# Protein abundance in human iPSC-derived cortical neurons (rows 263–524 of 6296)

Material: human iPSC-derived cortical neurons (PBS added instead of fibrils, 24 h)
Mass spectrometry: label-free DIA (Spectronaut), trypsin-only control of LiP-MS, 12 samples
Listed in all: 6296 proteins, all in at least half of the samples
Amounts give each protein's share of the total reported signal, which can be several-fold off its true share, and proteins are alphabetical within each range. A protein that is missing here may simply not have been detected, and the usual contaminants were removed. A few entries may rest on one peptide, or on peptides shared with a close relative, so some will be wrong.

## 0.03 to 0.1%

| gene | name |
| --- | --- |
| ACOT7 | Cytosolic acyl coenzyme A thioester hydrolase |
| ACP1 | Low molecular weight phosphotyrosine protein phosphatase |
| ACTN1 | Alpha-actinin-1 |
| ADH5 | Alcohol dehydrogenase class-3 |
| AKR1B1 | Aldo-keto reductase family 1 member B1 |
| ALYREF | THO complex subunit 4 |
| ANP32B | Acidic leucine-rich nuclear phosphoprotein 32 family member B |
| ANXA2 | Annexin A2 |
| ANXA5 | Annexin A5 |
| ANXA6 | Annexin A6 |
| ARF4 | ADP-ribosylation factor 4 |
| ATP1A3 | Sodium/potassium-transporting ATPase subunit alpha-3 |
| ATP5F1C | ATP synthase F(1) complex subunit gamma, mitochondrial |
| ATP5MG | ATP synthase F(0) complex subunit g, mitochondrial |
| ATP5PO | ATP synthase peripheral stalk subunit OSCP, mitochondrial |
| BSG | Basigin |
| CALU | Calumenin |
| CAND1 | Cullin-associated NEDD8-dissociated protein 1 |
| CAP1 | Adenylyl cyclase-associated protein 1 |
| CAPZA1 | F-actin-capping protein subunit alpha-1 |
| CAPZB | F-actin-capping protein subunit beta |
| CARHSP1 | Calcium-regulated heat-stable protein 1 |
| CBX5 | Chromobox protein homolog 5 |
| CCAR2 | Cell cycle and apoptosis regulator protein 2 |
| CCT2 | T-complex protein 1 subunit beta |
| CCT5 | T-complex protein 1 subunit epsilon |
| CCT6A | T-complex protein 1 subunit zeta |
| CCT6B | T-complex protein 1 subunit zeta-2 |
| CD9 | CD9 antigen |
| CKAP4 | Cytoskeleton-associated protein 4 |
| CLIC1 | Chloride intracellular channel protein 1 |
| CLIC6 | Chloride intracellular channel protein 6 |
| CLTC | Clathrin heavy chain 1 |
| CLU | Clusterin |
| CLYBL | Citramalyl-CoA lyase, mitochondrial |
| CNDP2 | Cytosolic non-specific dipeptidase |
| CORO1C | Coronin-1C |
| COTL1 | Coactosin-like protein |
| CRIP2 | Cysteine-rich protein 2 |
| CS | Citrate synthase, mitochondrial |
| CSE1L | Exportin-2 |
| CTNNA1 | Catenin alpha-1 |
| CYB5B | Cytochrome b5 type B |
| DCXR | L-xylulose reductase |
| DDOST | Dolichyl-diphosphooligosaccharide--protein glycosyltransferase 48 kDa subunit |
| DDX3Y | ATP-dependent RNA helicase DDX3Y |
| DDX5 | Probable ATP-dependent RNA helicase DDX5 |
| DDX6 | Probable ATP-dependent RNA helicase DDX6 |
| DEK | Protein DEK |
| DPYSL4 | Dihydropyrimidinase-related protein 4 |
| DYNLL1 | Dynein light chain 1, cytoplasmic |
| EEF1A2 | Elongation factor 1-alpha 2 |
| EEF1B2 | Elongation factor 1-beta |
| EEF1D | Elongation factor 1-delta |
| EFHB | EF-hand domain-containing family member B |
| EIF4A3 | Eukaryotic initiation factor 4A-III |
| EIF4H | Eukaryotic translation initiation factor 4H |
| ELAVL4 | ELAV-like protein 4 |
| ERP29 | Endoplasmic reticulum resident protein 29 |
| ESD | S-formylglutathione hydrolase |
| EWSR1 | RNA-binding protein EWS |
| FABP3 | Fatty acid-binding protein, heart |
| FABP5 | Fatty acid-binding protein 5 |
| FAM98B | Protein FAM98B |
| FASN | Fatty acid synthase |
| FDPS | Farnesyl pyrophosphate synthase |
| FKBP3 | Peptidyl-prolyl cis-trans isomerase FKBP3 |
| GNAI1 | Guanine nucleotide-binding protein G(i) subunit alpha-1 |
| GNAI2 | Guanine nucleotide-binding protein G(i) subunit alpha-2 |
| GNG2 | Guanine nucleotide-binding protein G(I)/G(S)/G(O) subunit gamma-2 |
| GOT2 | Aspartate aminotransferase, mitochondrial |
| GPI | Glucose-6-phosphate isomerase |
| GTF3C4 | General transcription factor 3C polypeptide 4 |
| H2AC21 | Histone H2A type 2-B |
| HDGF | Hepatoma-derived growth factor |
| HMGA1 | High mobility group protein HMG-I/HMG-Y |
| HMGB3 | High mobility group protein B3 |
| HNRNPAB | Heterogeneous nuclear ribonucleoprotein A/B |
| HNRNPF | Heterogeneous nuclear ribonucleoprotein F |
| HNRNPUL2 | Heterogeneous nuclear ribonucleoprotein U-like protein 2 |
| HSD17B10 | 3-hydroxyacyl-CoA dehydrogenase type-2 |
| HSD17B4 | Peroxisomal multifunctional enzyme type 2 |
| HSPA4 | Heat shock 70 kDa protein 4 |
| HSPB1 | Heat shock protein beta-1 |
| IDH1 | Isocitrate dehydrogenase [NADP] cytoplasmic |
| IDH2 | Isocitrate dehydrogenase [NADP], mitochondrial |
| IGF2BP1 | Insulin-like growth factor 2 mRNA-binding protein 1 |
| IGF2BP3 | Insulin-like growth factor 2 mRNA-binding protein 3 |
| INA | Alpha-internexin |
| INS | Insulin |
| IRGQ | Immunity-related GTPase family Q protein |
| ISOC1 | Isochorismatase domain-containing protein 1 |
| KIF21B | Kinesin-like protein KIF21B |
| KIF5C | Kinesin heavy chain isoform 5C |
| KLC1 | Kinesin light chain 1 |
| KPNB1 | Importin subunit beta-1 |
| KRAS | GTPase KRas |
| LASP1 | LIM and SH3 domain protein 1 |
| LHX2 | LIM/homeobox protein Lhx2 |
| LMNA | Prelamin-A/C |
| LRRC59 | Leucine-rich repeat-containing protein 59 |
| MAP4 | Microtubule-associated protein 4 |
| MAPK1IP1L | MAPK-interacting and spindle-stabilizing protein-like |
| MAPRE1 | Microtubule-associated protein RP/EB family member 1 |
| MAT2A | S-adenosylmethionine synthase isoform type-2 |
| MATR3 | Matrin-3 |
| MSI1 | RNA-binding protein Musashi homolog 1 |
| MYH10 | Myosin-10 |
| MYH9 | Myosin-9 |
| MYL6 | Myosin light polypeptide 6 |
| MYL6B | Myosin light chain 6B |
| MYOF | Myoferlin |
| NAP1L4 | Nucleosome assembly protein 1-like 4 |
| NASP | Nuclear autoantigenic sperm protein |
| NCAM1 | Neural cell adhesion molecule 1 |
| NEDD8 | Ubiquitin-like protein NEDD8 |
| NME1 | Nucleoside diphosphate kinase A |
| NUCKS1 | Nuclear ubiquitous casein and cyclin-dependent kinase substrate 1 |
| NUTF2 | Nuclear transport factor 2 |
| P4HB | Protein disulfide-isomerase |
| PABPN1 | Polyadenylate-binding protein 2 |
| PARK7 | Parkinson disease protein 7 |
| PDIA4 | Protein disulfide-isomerase A4 |
| PFKL | ATP-dependent 6-phosphofructokinase, liver type |
| PHB1 | Prohibitin 1 |
| PHB2 | Prohibitin-2 |
| PPP2CA | Serine/threonine-protein phosphatase 2A catalytic subunit alpha isoform |
| PPP2R1A | Serine/threonine-protein phosphatase 2A 65 kDa regulatory subunit A alpha isoform |
| PRKCSH | Glucosidase 2 subunit beta |
| PRPF19 | Pre-mRNA-processing factor 19 |
| PRPS1 | Ribose-phosphate pyrophosphokinase 1 |
| PSAP | Prosaposin |
| PSAT1 | Phosphoserine aminotransferase |
| PSMA5 | Proteasome subunit alpha type-5 |
| PSMA6 | Proteasome subunit alpha type-6 |
| PSMB5 | Proteasome subunit beta type-5 |
| PSMB6 | Proteasome subunit beta type-6 |
| PSPC1 | Paraspeckle component 1 |
| RAB2A | Ras-related protein Rab-2A |
| RAB6B | Ras-related protein Rab-6B |
| RAB7A | Ras-related protein Rab-7a |
| RAC1 | Ras-related C3 botulinum toxin substrate 1 |
| RAD23B | UV excision repair protein RAD23 homolog B |
| RALY | RNA-binding protein Raly |
| RANBP1 | Ran-specific GTPase-activating protein |
| RAP1A | Ras-related protein Rap-1A |
| RBBP4 | Histone-binding protein RBBP4 |
| RCC2 | Protein RCC2 |
| RCN2 | Reticulocalbin-2 |
| RHOC | Rho-related GTP-binding protein RhoC |
| RIC8A | Chaperone Ric-8A |
| ROBO3 | Roundabout homolog 3 |
| RPL10 | Large ribosomal subunit protein uL16 |
| RPL10A | Large ribosomal subunit protein uL1 |
| RPL12 | Large ribosomal subunit protein uL11 |
| RPL15 | Large ribosomal subunit protein eL15 |
| RPL17 | Large ribosomal subunit protein uL22 |
| RPL18A | Large ribosomal subunit protein eL20 |
| RPL23A | Large ribosomal subunit protein uL23 |
| RPL24 | Large ribosomal subunit protein eL24 |
| RPL26L1 | Ribosomal protein uL24-like |
| RPL27 | Large ribosomal subunit protein eL27 |
| RPL3 | Large ribosomal subunit protein uL3 |
| RPL30 | Large ribosomal subunit protein eL30 |
| RPL34 | Large ribosomal subunit protein eL34 |
| RPL35 | Large ribosomal subunit protein uL29 |
| RPL36AL | Ribosomal protein eL42-like |
| RPL38 | Large ribosomal subunit protein eL38 |
| RPL9 | Large ribosomal subunit protein uL6 |
| RPN1 | Dolichyl-diphosphooligosaccharide--protein glycosyltransferase subunit 1 |
| RPS10 | Small ribosomal subunit protein eS10 |
| RPS11 | Small ribosomal subunit protein uS17 |
| RPS12 | Small ribosomal subunit protein eS12 |
| RPS19 | Small ribosomal subunit protein eS19 |
| RPS20 | Small ribosomal subunit protein uS10 |
| RPS23 | Small ribosomal subunit protein uS12 |
| RPS4X | Small ribosomal subunit protein eS4, X isoform |
| RPS4Y1 | Small ribosomal subunit protein eS4, Y isoform 1 |
| RPS7 | Small ribosomal subunit protein eS7 |
| RTN3 | Reticulon-3 |
| SARNP | SAP domain-containing ribonucleoprotein |
| SCRN1 | Secernin-1 |
| SEPTIN11 | Septin-11 |
| SEPTIN2 | Septin-2 |
| SF3B1 | Splicing factor 3B subunit 1 |
| SF3B3 | Splicing factor 3B subunit 3 |
| SGTA | Small glutamine-rich tetratricopeptide repeat-containing protein alpha |
| SH3BGRL3 | SH3 domain-binding glutamic acid-rich-like protein 3 |
| SHMT2 | Serine hydroxymethyltransferase, mitochondrial |
| SNRNP70 | U1 small nuclear ribonucleoprotein 70 kDa |
| SNRPA1 | U2 small nuclear ribonucleoprotein A' |
| SNRPD2 | Small nuclear ribonucleoprotein Sm D2 |
| SNRPE | Small nuclear ribonucleoprotein E |
| SNRPGP15/SNRPG | Putative small nuclear ribonucleoprotein G-like protein 15 |
| SNRPN | Small nuclear ribonucleoprotein-associated protein N |
| SNU13 | NHP2-like protein 1 |
| SOD1 | Superoxide dismutase [Cu-Zn] |
| SRP14 | Signal recognition particle 14 kDa protein |
| SRP9 | Signal recognition particle 9 kDa protein |
| SSB | Lupus La protein |
| SSRP1 | FACT complex subunit SSRP1 |
| SUB1 | Activated RNA polymerase II transcriptional coactivator p15 |
| SUMO2 | Small ubiquitin-related modifier 2 |
| SUPT16H | FACT complex subunit SPT16 |
| SYT1 | Synaptotagmin-1 |
| TALDO1 | Transaldolase |
| TARDBP | TAR DNA-binding protein 43 |
| TBCA | Tubulin-specific chaperone A |
| TBCB | Tubulin-folding cofactor B |
| TNFRSF10B | Tumor necrosis factor receptor superfamily member 10B |
| TOMM40 | Mitochondrial import receptor subunit TOM40 homolog |
| TPM4 | Tropomyosin alpha-4 chain |
| TRA2B | Transformer-2 protein homolog beta |
| TUBAL3 | Tubulin alpha chain-like 3 |
| TUFM | Elongation factor Tu, mitochondrial |
| U2AF2 | Splicing factor U2AF 65 kDa subunit |
| UBA2 | SUMO-activating enzyme subunit 2 |
| UBE2V1 | Ubiquitin-conjugating enzyme E2 variant 1 |
| UBE2V2 | Ubiquitin-conjugating enzyme E2 variant 2 |
| USP5 | Ubiquitin carboxyl-terminal hydrolase 5 |
| VAPA | Vesicle-associated membrane protein-associated protein A |
| VAT1 | Synaptic vesicle membrane protein VAT-1 homolog |
| VCL | Vinculin |
| YBX1 | Y-box-binding protein 1 |
| YWHAH | 14-3-3 protein eta |

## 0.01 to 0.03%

| gene | name |
| --- | --- |
| ACTR1B | Beta-centractin |
| ALDH7A1 | Alpha-aminoadipic semialdehyde dehydrogenase |
| ARPC4 | Actin-related protein 2/3 complex subunit 4 |
| ATP5PB | ATP synthase peripheral stalk subunit b, mitochondrial |
| ATP5PD | ATP synthase peripheral stalk subunit d, mitochondrial |
| BAX | Apoptosis regulator BAX |
| C1QBP | Complement component 1 Q subcomponent-binding protein, mitochondrial |
| CLASP1 | CLIP-associating protein 1 |
| DCTN2 | Dynactin subunit 2 |
| EZR | Ezrin |
| HMGN1 | Non-histone chromosomal protein HMG-14 |
| HNRNPUL1 | Heterogeneous nuclear ribonucleoprotein U-like protein 1 |
| JPT1 | Jupiter microtubule associated homolog 1 |
| JPT2 | Jupiter microtubule associated homolog 2 |
| LSM3 | U6 snRNA-associated Sm-like protein LSm3 |
| NEFM | Neurofilament medium polypeptide |
| NPEPPS | Puromycin-sensitive aminopeptidase |
| NUDT21 | Cleavage and polyadenylation specificity factor subunit 5 |
| OTUB1 | Ubiquitin thioesterase OTUB1 |
| PEA15 | Astrocytic phosphoprotein PEA-15 |
| PPP1CA | Serine/threonine-protein phosphatase PP1-alpha catalytic subunit |
| PRXL2A | Peroxiredoxin-like 2A |
| PSIP1 | PC4 and SFRS1-interacting protein |
| PSMA7 | Proteasome subunit alpha type-7 |
| PSMB1 | Proteasome subunit beta type-1 |
| PSMD11 | 26S proteasome non-ATPase regulatory subunit 11 |
| RPS27L | Ribosomal protein eS27-like |
| RUVBL1 | RuvB-like 1 |
| RUVBL2 | RuvB-like 2 |
| SAFB | Scaffold attachment factor B1 |
| SF3B2 | Splicing factor 3B subunit 2 |
| SND1 | Staphylococcal nuclease domain-containing protein 1 |
| SSBP1 | Single-stranded DNA-binding protein, mitochondrial |
| TOP1 | DNA topoisomerase 1 |
| TUBA4A | Tubulin alpha-4A chain |
| TUBB1 | Tubulin beta-1 chain |
| YIPF4 | Protein YIPF4 |